# Mus musculus Ephrin type-B receptor 3 (Ephb3)

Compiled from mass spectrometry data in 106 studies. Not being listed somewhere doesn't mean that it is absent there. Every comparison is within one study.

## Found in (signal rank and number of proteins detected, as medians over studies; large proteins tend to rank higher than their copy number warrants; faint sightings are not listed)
- sciatic nerve — #930 of 7000 (3 studies, 910 to 3000)
- aorta — #1200 of 4800 (1 study)
- fibroblasts — #1600 of 7900 (1 study)
- Paneth cells (Mus musculus with Salmonella enterica) — #1300 of 4600 (1 study)
- Paneth cells — #1400 of 4600 (1 study)
- prefrontal cortex — #2200 of 6200 (3 studies, 2000 to 2600)
- paw skin — #2500 of 6900 (2 studies, 1000 to 3900)
- cerebral cortex — #2400 of 6600 (5 studies, 2200 to 3800)
- colon — #2900 of 8800 (3 studies, 1800 to 4800)
- cerebrospinal fluid — #1400 of 2100 (2 studies, 1300 to 1500)
- lung fibroblasts — #2600 of 7100 (1 study)
- embryo — #2400 of 5700 (1 study)
- head — #2400 of 5800 (1 study)
- heart — #2700 of 6500 (2 studies, 1500 to 4000)
- spinal cord stem cell cultures — #2400 of 4900 (1 study)
- corpus callosum — #2500 of 5100 (2 studies, 2100 to 2900)
- colon epithelium (Mus musculus with Citrobacter rodentium) — #2900 of 6300 (1 study)
- embryonic stem cells — #2900 of 6000 (6 studies, 1800 to 3300)
- embryonic fibroblasts — #3100 of 6800 (8 studies, middle half 2800 to 4100)
- thoracic aorta — #3300 of 7900 (1 study)
- cortical GFP-negative cells — #2600 of 4700 (1 study)
- large intestine — #3200 of 7300 (1 study)
- heart left ventricle — #2700 of 5100 (2 studies, 2300 to 3100)
- stomach — #3400 of 7700 (3 studies, 2400 to 3800)
- embryo head — #3300 of 7400 (1 study)
- cortex — #3200 of 6700 (1 study)
- podocytes — #3500 of 7400 (1 study)
- brain — #3200 of 6300 (16 studies, middle half 2900 to 3600)
- dentate gyrus granule cell layer — #2500 of 3700 (1 study)
- intestinal organoids — #2800 of 4600 (1 study)
- striatum — #3600 of 7800 (3 studies, 2400 to 4100)
- nucleus pulposus — #2700 of 4300 (1 study)
- lung — #3800 of 8200 (6 studies, 1600 to 5200)
- skin fibroblasts — #3100 of 5400 (1 study)
- MEF cells — #3200 of 5100 (1 study)
- visceral adipose tissue — #4200 of 8700 (1 study)
- NIH-3T3 cells — #3500 of 5800 (2 studies, 3100 to 3800)
- kidney — #3500 of 5900 (4 studies, 2100 to 4300)
- subcutaneous adipose tissue — #4300 of 8700 (1 study)
- gastric epithelial cells — #3000 of 4400 (1 study)
- tenocytes — #3600 of 6200 (1 study)
- hippocampus — #3900 of 6600 (9 studies, middle half 3400 to 4200)
- dorsal root ganglion — #4500 of 8800 (2 studies, 4400 to 4600)
- skeletal muscle — #4200 of 7500 (2 studies, 3000 to 5400)
- thalamus — #4600 of 8800 (1 study)
- colon epithelial cells — #4900 of 7700 (1 study)
- hippocampal neurons — #5400 of 8000 (1 study)
- primary neurons — #5900 of 9200 (1 study)

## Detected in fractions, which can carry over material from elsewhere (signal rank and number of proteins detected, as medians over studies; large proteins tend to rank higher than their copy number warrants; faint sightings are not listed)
- SCLC cells, extracellular vesicles — #250 of 2300 (1 study)
- K7M2 cells, extracellular vesicles — #150 of 700 (1 study)
- cultured cancer cell lines, extracellular vesicles — #220 of 1400 (1 study)
- cerebral cortex, synaptosomes — #1300 of 8100 (1 study)
- hippocampus, synaptosomes — #1400 of 8100 (1 study)
- brain, extracellular vesicles — #970 of 3700 (1 study)
- brain, membranes — #1400 of 4600 (1 study)
- cerebral cortex, synaptoneurosomes — #1900 of 8600 (1 study)

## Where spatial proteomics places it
- plasma membrane — E14TG2a cells

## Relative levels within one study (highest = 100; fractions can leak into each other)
- sciatic nerve 100, paw skin 67, dorsal root ganglion 10, dorsal spinal cord 9
- fractions of 4T1 cells: small extracellular vesicles 100, motile vesicles 31, large extracellular vesicles 16, blebbisomes 13, down to 2800 g pellet 12

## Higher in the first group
- secreted proteins in concentrated culture supernatant of mouse 9091 pancreatic cancer cells; trametinib plus nintedanib (3 days) vs untreated: 7.9× (n=3)
- secreted proteins in concentrated culture supernatant of mouse 9091 pancreatic cancer cells; trametinib plus nintedanib (7 days) vs untreated: 9.7× (n=3)
- C2C12 mouse myoblast cells; Zbed6 knockout vs wild type: 1.8×
- 46C mouse embryonic stem cells; 2i + LIF medium vs serum + LIF medium: 1.5× (n=2)
- mouse embryonic fibroblast (MEF) cells; osmotic stress (sucrose 450 mosm/L, 24 h) vs control medium, both mock transfected: 1.6× (n=5)
- mouse embryonic fibroblast (MEF) cells; osmotic stress (sucrose 450 mosm/L, 24 h) vs control medium, both Bpgm knockdown: 1.9× (n=5)
- NIH3T3 mouse fibroblast stable clones expressing human Erk1; day 3 vs day 1 after plating, wild-type Erk1: 2.2× (n=3)
- secretome of primary mouse neurons in culture; iRhom1 knockout vs wild type: 1.8× (n=6)

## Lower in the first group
- EpCAM+ colonic epithelial cells sorted from distal colon of C57BL/6 mice; wild-type C. rodentium-attached cells (6 dpi) vs uninfected: 1.5× (n=3)
- EpCAM+ colonic epithelial cells sorted from distal colon of C57BL/6 mice; C. rodentium-attached vs non-attached cells, wild-type infection at 6 dpi: 1.4× (n=3)
- mouse embryonic stem cell-derived gastruloids; 48 h vs 0 h: quantified only in 0 h (n=3)
- mouse embryonic stem cell-derived gastruloids; 72 h vs 0 h: quantified only in 0 h (n=3)
- mini-gut organoids grown from mouse Lgr5+ intestinal stem cells in Matrigel; differentiated enterocyte-like state (Wnt inhibition with IWP-2) vs crypt-like state (Wnt stimulation with CHIR99021): 7.5× (n=3)
- mini-gut organoids grown in Matrigel from mouse Lgr5+ intestinal stem cells; differentiated (Wnt inhibition, IWP-2) vs crypt-like (Wnt stimulation, CHIR99021): 7.3× (n=3)
- cultured mouse keratinocytes co-cultured with dermal fibroblasts; Foxn1 overexpression vs GFP control, both in hypoxia: 1.6×
- NIH3T3 mouse fibroblast stable clones expressing human Erk1; Erk1 R84S vs wild-type Erk1, day 3: 2× (n=3)
- NIH3T3 mouse fibroblast stable clones expressing human Erk1; Erk1 R84H vs wild-type Erk1, day 3: 3.4× (n=3)
- back skin of adult mice; imiquimod with vehicle gel vs vehicle gel only: 1.9× (n=6)

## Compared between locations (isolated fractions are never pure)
- extracellular vesicles from mouse 4T1 breast cancer cells; MoVes vs small EVs: 2.7× lower (n=3)
- extracellular vesicles from mouse 4T1 breast cancer cells; MoVes vs large EVs: 1.7× higher (n=3)
- Mus musculus; cerebellum vs frontal cortex: 1.8× lower (n=8)